== Anaphase-promoting complex subunit 4 (ANAPC4), Gallus gallus ==

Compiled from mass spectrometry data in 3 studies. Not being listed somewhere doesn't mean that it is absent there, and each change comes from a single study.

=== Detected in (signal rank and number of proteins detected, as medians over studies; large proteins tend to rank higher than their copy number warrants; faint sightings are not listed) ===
- bursa of Fabricius (Gallus gallus with Reticuloendotheliosis virus)	no. 3100 of 5600 (1 study)
- midbrain	no. 3400 of 5800 (1 study)
- chondrogenic micromass culture	no. 3900 of 5900 (1 study)

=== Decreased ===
- chondrogenic micromass cultures from chicken embryonic limb bud chondroprogenitor cells; day 15 vs day 1 of chondrogenic culture: 2.3-fold (n=3)